SWC3 (SWR1-complex protein 3), Saccharomyces cerevisiae

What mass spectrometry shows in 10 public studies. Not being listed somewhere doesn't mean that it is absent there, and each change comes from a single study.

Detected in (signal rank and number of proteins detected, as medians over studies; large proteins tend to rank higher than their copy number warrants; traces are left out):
cultured cells: no. 2600 of 4100 (4 studies, 2000 to 3200)

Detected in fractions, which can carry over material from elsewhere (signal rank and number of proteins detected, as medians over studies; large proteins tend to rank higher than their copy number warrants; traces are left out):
cultured cells, chromatin: no. 380 of 4300 (2 studies, 260 to 500)

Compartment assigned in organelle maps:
nucleus: yeast cells

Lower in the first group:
chromatin fraction of alpha-factor G1-arrested Saccharomyces cerevisiae cells | Zeocin vs untreated, in wild-type cells | 3.9× (n=3)

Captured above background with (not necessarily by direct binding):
pull-downs with DNA baits from soluble protein extracts of wild-type Saccharomyces cerevisiae cells | telomeric DNA bait vs control DNA bait pull-down | 3.6× (n=4)

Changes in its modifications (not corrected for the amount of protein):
S13 phosphorylation (P31376): Saccharomyces cerevisiae cells grown in synthetic dextrose complete medium | rapamycin for 1 h vs untreated, in npr1 deletion cells | 3× higher (n=3)
S13 phosphorylation (P31376): Saccharomyces cerevisiae wild-type cells grown in synthetic dextrose complete medium | nitrogen starvation vs exponential growth, wild type | 2.8× higher (n=6)
S265 phosphorylation (P31376): Saccharomyces cerevisiae cells grown in synthetic dextrose complete medium | rapamycin for 1 h vs untreated, in npr1 deletion cells | 1.9× higher (n=3)
S265 phosphorylation (P31376): Saccharomyces cerevisiae wild-type cells grown in synthetic dextrose complete medium | nitrogen starvation vs exponential growth, wild type | 2.3× higher (n=6)